Dlst, Lipoyl-binding domain-containing protein in Cavia porcellus [H0VEC4]

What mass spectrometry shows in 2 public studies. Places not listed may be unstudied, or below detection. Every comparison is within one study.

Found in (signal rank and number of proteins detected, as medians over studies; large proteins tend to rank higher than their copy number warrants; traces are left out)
  retina	#1200 of 6600 (1 study)
  cochlea	#650 of 1300 (1 study)
  choroid	#2000 of 6700 (1 study)
  sclera	#2600 of 6100 (1 study)